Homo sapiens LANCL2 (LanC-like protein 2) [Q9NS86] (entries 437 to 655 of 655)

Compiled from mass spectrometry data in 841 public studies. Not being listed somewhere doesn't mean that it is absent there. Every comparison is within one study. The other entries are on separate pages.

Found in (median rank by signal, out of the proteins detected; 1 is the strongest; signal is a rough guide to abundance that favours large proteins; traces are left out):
MM.1S cells; no. 3300 of 5900 (7 studies, 2500 to 3800)
IGROV1 cells; no. 3100 of 5200 (1 study)
SK-N-BE(2) cells (Homo sapiens with Human alphaherpesvirus 3); no. 3300 of 5600 (1 study)
HEL cells; no. 3200 of 5500 (1 study)
Huh7 cells; no. 3800 of 7600 (7 studies, 3500 to 4600)
KG-1 cells; no. 3400 of 6000 (1 study)
foreskin fibroblasts; no. 3700 of 7200 (1 study)
HPAC cells; no. 3400 of 6100 (1 study)
SK-MEL-28 cells; no. 4600 of 11000 (1 study)
A-498 cells; no. 3800 of 7400 (1 study)
dermal fibroblasts; no. 3400 of 5800 (6 studies, 1600 to 4100)
SK-BR-3 cells; no. 2900 of 4500 (2 studies, 2100 to 3800)
A549-ACE2 cells (Homo sapiens with Severe acute respiratory syndrome coronavirus 2); no. 3300 of 5700 (3 studies, 3100 to 4200)
transplanted colon organoids; no. 3000 of 4700 (1 study)
ovarian carcinoma; no. 2900 of 4400 (1 study)
stem cell-derived islets; no. 3000 of 4700 (1 study)
iPSC-derived macrophages; no. 3600 of 6400 (2 studies, 2600 to 4500)
SW1463 cells; no. 4100 of 8600 (1 study)
H441 cells; no. 3900 of 7600 (1 study)
HLE-B3 cells; no. 3000 of 4600 (1 study)
embryonic stem cells; no. 3800 of 7200 (5 studies, 2900 to 4700)
lung adenocarcinoma cells; no. 3800 of 7100 (2 studies, 3700 to 3800)
peripheral blood leukemia cells; no. 3400 of 5600 (3 studies, 3000 to 3700)
osteosarcoma cells; no. 3800 of 7100 (1 study)
MIA PaCa-2 cells; no. 3600 of 6500 (6 studies, 2800 to 4600)
bronchial epithelial cells (Homo sapiens with Severe acute respiratory syndrome-related coronavirus); no. 3300 of 5400 (1 study)
CD34+ bone marrow cells; no. 2900 of 4100 (1 study)
SKM-1 cells; no. 3500 of 6000 (1 study)
giant cell tumor of bone cells; no. 3800 of 7000 (1 study)
osteoblasts; no. 3800 of 7100 (1 study)
MFM223 and MDA-MB-231 cells; no. 3700 of 6900 (1 study)
U-87 MG cells; no. 4000 of 7900 (2 studies, 3200 to 4700)
colon; no. 3000 of 4400 (3 studies, 2400 to 3700)
vertebra bone marrow; no. 3300 of 5400 (1 study)
Calu-3 cells; no. 3900 of 7400 (2 studies, 3400 to 4400)
A549 cells (Homo sapiens with Human adenovirus C serotype 5); no. 3400 of 5600 (1 study)
SK-N-BE(2)-C cells; no. 3100 of 4700 (1 study)
SUM159PT cells; no. 3500 of 6000 (4 studies, 2800 to 4100)
LX-2 cells; no. 3900 of 7300 (2 studies, 3700 to 4200)
SIG-M5 cells; no. 3500 of 5800 (1 study)
head and neck squamous cell carcinoma tumor; no. 4400 of 9200 (1 study)
SET-2 cells; no. 3600 of 5900 (1 study)
HEK293T cells (Homo sapiens with Severe acute respiratory syndrome coronavirus 2); no. 3400 of 5200 (1 study)
HMy2.C1R cells; no. 4100 of 7700 (1 study)
OVCAR-3 cells; no. 4300 of 8700 (2 studies, 3700 to 4900)
right atrium; no. 3400 of 5200 (1 study)
breast; no. 3600 of 5900 (3 studies, 1300 to 4900)
left atrium; no. 3400 of 5300 (1 study)
ML-2 cells; no. 3600 of 5800 (1 study)
prostate cancer cells; no. 4600 of 9600 (1 study)
colon goblet cells; no. 3900 of 6800 (1 study)
Caco-2 cells (Homo sapiens with Severe acute respiratory syndrome coronavirus 2); no. 3400 of 5200 (3 studies, 3100 to 3900)
Caco-2 cells; no. 3900 of 6800 (3 studies, 2500 to 4500)
22Rv1 cells; no. 3700 of 6000 (4 studies, 2700 to 4200)
germinal vesicle oocytes; no. 3700 of 6000 (1 study)
HFF-1 cells (Homo sapiens with Human betaherpesvirus 5); no. 3400 of 5100 (1 study)
peripheral blood AML blasts; no. 3600 of 5500 (1 study)
HEL92.1.7 cells; no. 3700 of 5800 (1 study)
SK-OV-3 cells; no. 3400 of 4800 (1 study)
HFFF2 cells; no. 4000 of 6700 (1 study)
iPSC-derived midbrain progenitor cells; no. 4000 of 6700 (1 study)
pancreatic neuroendocrine neoplasm; no. 4100 of 7000 (1 study)
Panc 10.05 cells; no. 3600 of 5500 (1 study)
embryoid bodies; no. 4200 of 7200 (1 study)
PSN1 cells; no. 4700 of 8900 (1 study)
RCC4 cells; no. 3900 of 6300 (1 study)
EA.hy926 cells; no. 4400 of 7900 (2 studies, 2600 to 6200)
skull; no. 3600 of 5100 (1 study)
HFFF2 cells (Homo sapiens with Human betaherpesvirus 5); no. 4100 of 6800 (1 study)
Mast97 cells; no. 4700 of 8700 (1 study)
umbilical vein endothelial cells; no. 4000 of 6200 (2 studies, 3800 to 4100)
aortic smooth muscle cells; no. 3600 of 5300 (1 study)
MAST109 cells; no. 4700 of 8700 (1 study)
pericytes; no. 4100 of 6500 (1 study)
pancreatic tumor; no. 4600 of 8200 (2 studies, 4100 to 5200)
bronchial epithelial cells; no. 3800 of 5500 (1 study)
TIG-3 cells; no. 4200 of 6700 (1 study)
RS4;11 cells; no. 3900 of 5800 (1 study)
SK-N-BE(2) cells; no. 4200 of 6600 (2 studies, 3400 to 5000)
enteroids; no. 4100 of 6300 (1 study)
tumor pericytes; no. 3900 of 5600 (1 study)
SW1990 cells; no. 4400 of 7000 (1 study)
fibroblasts (Homo sapiens with Human betaherpesvirus 5); no. 4400 of 6900 (1 study)
CD34+ hematopoietic stem/progenitor cells; no. 4500 of 7000 (1 study)
CD8+ CAR-T cells; no. 4300 of 6400 (1 study)
OV231 cells; no. 4700 of 7200 (1 study)
pericytes (Homo sapiens with Human immunodeficiency virus 1 with Severe acute respiratory syndrome coronavirus 2); no. 4400 of 6500 (1 study)
KCNR cells; no. 5200 of 8700 (1 study)
pericytes (Homo sapiens with Severe acute respiratory syndrome coronavirus 2); no. 4500 of 6500 (1 study)
Huh7 cells (Homo sapiens with MERS coronavirus); no. 4700 of 6900 (1 study)
SaOS-2 cells; no. 4900 of 7000 (1 study)
MEG-01 cells; no. 5000 of 7300 (2 studies, 5000 to 5100)
iPSC-derived astrocytes (Homo sapiens with JC polyomavirus); no. 5300 of 7600 (1 study)
D283 Med cells; no. 6500 of 9600 (1 study)

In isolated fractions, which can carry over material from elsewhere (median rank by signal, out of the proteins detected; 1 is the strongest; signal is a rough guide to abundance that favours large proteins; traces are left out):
DiFi cells, extracellular nanoparticles; no. 55 of 1300 (1 study)
DiFi cells, supermeres; no. 110 of 1100 (2 studies, 76 to 140)
MDA-MB-468 cells, culture medium; no. 210 of 2400 (1 study)
SK-OV-3 cells, extracellular vesicles; no. 180 of 1200 (1 study)
OE21 cells, culture medium; no. 210 of 1200 (1 study)
angular gyrus, Sarkosyl-soluble fraction; no. 380 of 4000 (1 study)
white matter, extracellular vesicles; no. 510 of 3500 (1 study)
brain, extracellular vesicles; no. 430 of 2400 (2 studies, 220 to 640)
cerebral cortex, synaptoneurosomes; no. 680 of 5400 (1 study)
red blood cells, membranes; no. 330 of 1100 (1 study)
brain white matter, myelin; no. 720 of 4600 (1 study)
cerebral cortex, microvessels; no. 920 of 6100 (1 study)
angular gyrus, sarkosyl-insoluble fraction; no. 1200 of 7500 (1 study)
pancreatic cancer cell lines, cell surface; no. 990 of 3600 (1 study)
spinal cord, synaptoneurosomes; no. 1400 of 5500 (1 study)
metastatic melanoma tissue, extracellular vesicles; no. 1600 of 6000 (1 study)
IMR-90 cells, insoluble fraction; no. 1800 of 7300 (1 study)
fibroblasts, cytosol; no. 1700 of 6100 (1 study)
fibroblasts, cytosol (Homo sapiens with Murine respirovirus); no. 1700 of 5900 (1 study)

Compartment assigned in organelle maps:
cytosol; NCI-H2009 cells, SGBS preadipocytes, iPSC-CMs

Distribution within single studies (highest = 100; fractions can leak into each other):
BT-20 cells 100, HCC1419 cells 39, MDA-MB-157 cells 39, HCC38 cells 33, down to T47D cells 26
MDA-MB-468 cells 100, MDA-MB-231 cells 15, HCC2157 cells 14, BT-549 cells 14, down to HCC1599 cells 12
BT-20 cells 100, MCF7 cells 18, T47D cells 12, HCC1937 cells 7, down to MDA-MB-415 cells 1
EOL-1 cells 100, MOLM-13 cells 98, SD-1 cells 94, PL-21 cells 92, down to RS4;11 cells 45
SK-MEL-3 cells 100, RPMI-7951 cells 81, A375 cells 75, G-361 cells 69, down to SH-4 cells 45
CCRF-SB cells 100, TANOUE cells 92, KARPAS-45 cells 91, BE-13 cells 89, down to SEM cells 33
COR-L24 cells 100, TT cells 63, KYSE-270 cells 45, SU.86.86 cells 40
CAL-33 cells 100, SK-N-AS cells 93, HEK293T cells 41, Jurkat cells 37
adipocytes 100, white adipose tissue 50, stromal vascular fraction 39
U2OS cells 100, RPE1 cells 47, HEK293T cells 42, HCT116 cells 42
Hep3B cells 100, PLC/PRF/5 cells 88, HLF cells 84, HuH-1 cells 68, down to Huh7 cells 46
A431 cells 100, LPS141 cells 9, NCI-H1975 cells 9, SK-MEL-2 cells 8, down to Jurkat cells 4
AsPC-1 cells 100, PANC-1 cells 96, HPAC cells 46, MIA PaCa-2 cells 35, down to SW1990 cells 23
Hep3B cells 100, PLC/PRF/5 cells 88, PH5CH-LTm cells 85, HLF cells 84, down to Huh7 cells 46
CaOV3 cells 100, ES-2 cells 72, JHOC-5 cells 57, OVSAHO cells 51, down to KURAMOCHI cells 27
fractions of DiFi cells: extracellular vesicles 100, non-vesicular fraction 45, heavy extracellular vesicles 32
fractions of HEK293T cells: REEP5-positive ER membrane vesicles 100, microsomes 34, whole 31

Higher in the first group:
SARS-CoV-2 infection (24 h) vs mock [human Calu-3 cells]: 1.5-fold (n=3)
day 43 vs day 0 of differentiation [human cerebral organoids derived from stem cells]: 1.4-fold (n=4)
day 70 vs day 0 of differentiation [human cerebral organoids derived from stem cells]: 1.6-fold (n=4)
day 120 vs day 0 of differentiation [human cerebral organoids derived from stem cells]: 1.7-fold (n=4)
cortical organoids (IDMA medium) vs undifferentiated iPSCs [10-week cortical organoids differentiated from human induced pluripotent stem cells vs human induced pluripotent stem cells (UCLiOO017-A-1 line)]: 4.3-fold (n=3)
cortical organoids (BrainPhys medium) vs undifferentiated iPSCs [10-week cortical organoids differentiated from human induced pluripotent stem cells vs human induced pluripotent stem cells (UCLiOO017-A-1 line)]: 6.5-fold (n=3)
14 days of differentiation (PBS) vs undifferentiated [human neural stem cells differentiated in culture for 14 days vs human neural stem cells in culture]: 2.2-fold (n=3)
30 days of differentiation vs undifferentiated stem cells [human neocortex-derived neuroepithelial stem cell cultures]: 1.9-fold (n=3)
60 days of differentiation vs undifferentiated stem cells [human neocortex-derived neuroepithelial stem cell cultures]: 2.1-fold (n=3)
90 days of differentiation vs undifferentiated stem cells [human neocortex-derived neuroepithelial stem cell cultures]: 2.2-fold (n=3)
120 days of differentiation vs undifferentiated stem cells [human neocortex-derived neuroepithelial stem cell cultures]: 1.9-fold (n=2)
MG132 vs DMSO in cysteine-free medium [human HEK293T cells]: 2.1-fold (n=4)
MLN4924 vs DMSO in cysteine-free medium [human HEK293T cells]: 1.6-fold (n=4)
Ngn2-induced neurons (18 days) vs hiPSCs [human hiPSC-derived Ngn2-induced neurons vs human hiPSCs]: 2.2-fold (n=2)
day 1 vs day 0 of neuronal differentiation [H9 human embryonic stem cells differentiating into induced neurons by NGN2 induction]: 1.8-fold (n=2)
day 2 vs day 0 of neuronal differentiation [H9 human embryonic stem cells differentiating into induced neurons by NGN2 induction]: 1.7-fold (n=2)
day 4 vs day 0 of neuronal differentiation [H9 human embryonic stem cells differentiating into induced neurons by NGN2 induction]: 2-fold (n=2)
day 6 vs day 0 of neuronal differentiation [H9 human embryonic stem cells differentiating into induced neurons by NGN2 induction]: 2.2-fold (n=2)
day 12 vs day 0 of neuronal differentiation [H9 human embryonic stem cells differentiating into induced neurons by NGN2 induction]: 2.4-fold (n=2)
day 40 neurons vs undifferentiated iPSCs [human iPSC-derived NGN2-induced glial-free excitatory neurons (igNeurons) differentiated from iPSCs]: 4.6-fold (n=3)
day 7 of neuronal induction vs undifferentiated iPSCs [human iPSC-derived cells carrying doxycycline-inducible NGN2, cultured feeder-free]: 2.1-fold (n=3)
day 14 of neuronal induction vs undifferentiated iPSCs [human iPSC-derived cells carrying doxycycline-inducible NGN2, cultured feeder-free]: 2.6-fold (n=3)
day 10 of neuronal differentiation vs undifferentiated iPSCs [human KOLF2.1J iPSCs differentiated into neurons in culture]: 2.2-fold (n=5)
day 14 of neuronal differentiation vs undifferentiated iPSCs [human KOLF2.1J iPSCs differentiated into neurons in culture]: 2.8-fold (n=5)
day 21 of neuronal differentiation vs undifferentiated iPSCs [human KOLF2.1J iPSCs differentiated into neurons in culture]: 3.6-fold (n=5)
day 28 of neuronal differentiation vs undifferentiated iPSCs [human KOLF2.1J iPSCs differentiated into neurons in culture]: 4-fold (n=5)
apical-out suspension culture vs Matrigel culture, both in differentiation medium for 6 days [human jejunal enteroids derived from adult stem cells]: 1.6-fold (n=4)
chronic BRAF-inhibitor resistant vs parental, both DMSO-treated [human K029A melanoma cells]: 1.4-fold (n=3)
differentiation day 4 (96 h) vs proliferating myoblasts (day -1) [immortalized human KM155C25 skeletal muscle satellite cells]: 1.4-fold (n=3)
lymphocyte-rich hepatocellular carcinoma vs adjacent normal tissue [formalin-fixed paraffin-embedded liver tissue from patients with hepatocellular carcinoma]: 6.1-fold (n=13)
day 15 of differentiation vs day 0, wild type [human LUHMES cells differentiated towards neurons in culture]: 1.8-fold (n=3)
MDA-MB-231 triple-negative breast cancer cells vs non-tumorigenic MCF-10A cells [human MDA-MB-231 breast cancer cells vs human MCF-10A breast epithelial cells]: 1.8-fold (n=9)
100 nM crenolanib vs DMSO control [extracellular vesicles secreted by human MOLM-14 acute myeloid leukemia cells]: 1.5-fold (n=3)
10 nM crenolanib plus 50 nM HPI-1 vs DMSO control [extracellular vesicles secreted by human MOLM-14 acute myeloid leukemia cells]: 1.5-fold (n=3)
5 uM brequinar (7 days) vs DMSO [human PaTu-8902 pancreatic cancer cells]: 1.5-fold (n=3)
long-term zinc treatment vs untreated [human PC-3 prostate cancer cells]: 2.5-fold (n=3)
day 8 vs day 0 of neuronal induction, 2D culture [human ReNcell neural stem cells differentiated into neurons]: 1.4-fold (n=2)
day 18 vs day 0 of neuronal induction, 2D culture [human ReNcell neural stem cells differentiated into neurons]: 1.4-fold (n=2)
day 8 vs day 0 of neuronal induction, 3D culture [human ReNcell neural stem cells differentiated into neurons]: 1.4-fold (n=2)
day 18 vs day 0 of neuronal induction, 3D culture [human ReNcell neural stem cells differentiated into neurons]: 1.5-fold (n=2)
7 days after wounding vs 1 day after wounding [full-thickness skin biopsies from leg wounds of healthy older adults]: 1.5-fold (n=14)
32 °C vs 37 °C in CPSF6 knockdown cells [human U-2 OS osteosarcoma cells]: 1.5-fold (n=4)

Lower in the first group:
long-term zinc treatment vs untreated [human 22Rv1 prostate cancer cells]: 1.9-fold (n=3)
bone marrow (immature) reticulocytes vs circulating reticulocytes [human bone marrow reticulocytes vs human circulating reticulocytes isolated from peripheral blood]: quantified only in circulating reticulocytes (n=4)
5 µM FRB44 vs untreated [patient-derived GNS166 glioma stem cells cultured as adherent neural stem cell cultures]: 1.5-fold (n=4)
5 µM FRB56 vs untreated [patient-derived GNS166 glioma stem cells cultured as adherent neural stem cell cultures]: 1.8-fold (n=4)
PFN1 overexpression vs empty vector [human NCI-H1299 lung adenocarcinoma cells]: 1.9-fold (n=3)
gefitinib-resistant HCC827/GR vs parental HCC827 [human HCC827 lung adenocarcinoma cells]: 6.8-fold (n=3)
serum-free substitute vs fetal bovine serum at seeding, 1 week culture [3D spheroids of primary human hepatocytes]: 1.6-fold (n=4)
HCMV infection (48 h) vs mock, in wild-type cells [human HFF-1 foreskin fibroblasts]: 1.5-fold (n=4)
MG132 (from 2 h after infection) vs no MG132, in vaccinia virus infection at 12 h [human HFFF-TERT fibroblasts]: 1.3-fold (n=3)
sodium butyrate (0.5 mM, 5 days) vs undifferentiated [human HL-60 clone 15 cells]: 1.8-fold (n=4)
50 µM mitragynine (24 h) vs DMSO vehicle [human HT-29 colorectal adenocarcinoma cells]: 1.6-fold (n=5)
induced hepatocytes vs iPSCs, both control [induced hepatocytes differentiated from human iPSCs in culture vs human induced pluripotent stem cells]: 1.5-fold (n=5)
FAM134A/B/C, TEX264 and CCPG1 quintuple knockout vs wild type [day-12 induced neurons derived from human H9 embryonic stem cells]: 1.4-fold (n=3)
JC polyomavirus infection (day 14) vs mock infection [small extracellular vesicles from the supernatant of human iPSC-derived astrocytes]: 1.6-fold (n=4)
JC polyomavirus infection (day 21) vs mock infection [small extracellular vesicles from the supernatant of human iPSC-derived astrocytes]: 1.8-fold (n=4)
day 4 of differentiation vs day 0 iPSCs [human Ff-I01 iPSCs differentiated into hepatocyte-like cells in 2D culture]: 1.6-fold (n=2)
day 7 of differentiation vs day 0 iPSCs [human Ff-I01 iPSCs differentiated into hepatocyte-like cells in 2D culture]: 1.5-fold (n=3)
day 9 of differentiation vs day 0 iPSCs [human Ff-I01 iPSCs differentiated into hepatocyte-like cells in 2D culture]: 1.4-fold (n=3)
day 11 of differentiation vs day 0 iPSCs [human Ff-I01 iPSCs differentiated into hepatocyte-like cells in 2D culture]: 1.7-fold (n=3)
A-83-01 vs no inhibitor, both with TGFb [human LX2 hepatic stellate cells]: 1.6-fold (n=3)
long-term estrogen-deprived (LTED) vs parental, both serum-starved and unstimulated [human MCF7 breast cancer cells]: 1.6-fold (n=3)
long-term estrogen-deprived (LTED) cells in their own estrogen-free medium vs parental cells in normal medium [human MCF7 breast cancer cells]: 1.6-fold (n=3)
long-term estrogen deprivation vs parental regular medium [human MCF7 breast cancer cells]: 1.6-fold (n=3)
radioresistant OE33R vs parental radiosensitive OE33P [human OE33 oesophageal adenocarcinoma cells]: 1.6-fold (n=4)
chronic vs acute stimulation at day 6 [in vitro stimulated primary human T cells]: 1.8-fold (n=3)
chronic vs acute stimulation at day 8 [in vitro stimulated primary human T cells]: 2.2-fold (n=3)
TNF plus cycloheximide (24 h) vs before treatment [culture supernatant of human THP-1 cells]: 2.3-fold (n=4)

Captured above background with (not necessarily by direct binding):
p62 pull-down vs IgG control, untreated cells [anti-p62 immunoprecipitates from human A549 cells vs IgG control immunoprecipitates from human A549 cells]: 3.3-fold (n=4)
SpCas9-Flag pull-down vs negative control pull-down [anti-FLAG pull-downs from human DU145 cells]: 5.8-fold (n=3)
IQGAP3 promoter region 1 DNA pull-down vs control pull-down [biotinylated DNA pull-downs from nuclear extracts of human glioblastoma stem cells]: 6.7-fold (n=2)
IQGAP3 promoter region 2 DNA pull-down vs control pull-down [biotinylated DNA pull-downs from nuclear extracts of human glioblastoma stem cells]: 7.7-fold (n=2)
RPN11-biotin pull-down vs untagged wild-type control, not crosslinked [streptavidin pull-downs from human HCT116 cells]: 2.1-fold (n=2)
AGT-Mi-expressing cells vs untransfected cells, anti-AGT pull-down [anti-AGT immunoprecipitates from human HEK293 cells]: 6.6-fold (n=3)
SLC4A4 pull-down vs GFP alone [StrepTactin pull-downs from doxycycline-induced human HEK 293 cells overexpressing a Strep-HA-tagged bait]: 17-fold (n=2)
AKAP2 pull-down vs empty vector pull-down [Strep-Tactin pull-downs from human HEK293T cells]: 2-fold (n=3)

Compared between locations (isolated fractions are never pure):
primary adipocytes vs stromal vascular fraction [Homo sapiens]: 2.6-fold higher (n=7)
supermeres vs extracellular vesicle pellet, 2D culture [conditioned medium of human DiFi colorectal cancer cells]: 2.1-fold lower (n=3)
supermeres vs extracellular vesicle pellet, 3D culture [conditioned medium of human DiFi colorectal cancer cells]: 2.9-fold lower (n=3)
non-vesicular fraction vs small EVs [conditioned medium of human DiFi colorectal cancer cells grown in a 3D hollow-fiber bioreactor]: 2.4-fold lower (n=4)
fibroblasts vs iPSCs [Homo sapiens]: 1.4-fold higher (n=3)
nuclear vs cytoplasmic fraction, mock-infected [Homo sapiens foreskin fibroblasts]: 3.2-fold lower (n=3)
100,000 g pellet vs 10,000 g pellet [extracellular vesicles from conditioned medium of human Jurkat cells]: 1.5-fold higher (n=3)
KURAMOCHI vs CAOV3 cells [Homo sapiens]: 3.6-fold lower (n=6)
nucleus vs cytosol [human neural stem cells]: 1.8-fold lower (n=4)
ductal organoids vs exocrine tissue [Homo sapiens]: 3.5-fold lower (n=2)
RKO cells vs iPSCs [Homo sapiens]: 1.5-fold higher (n=3)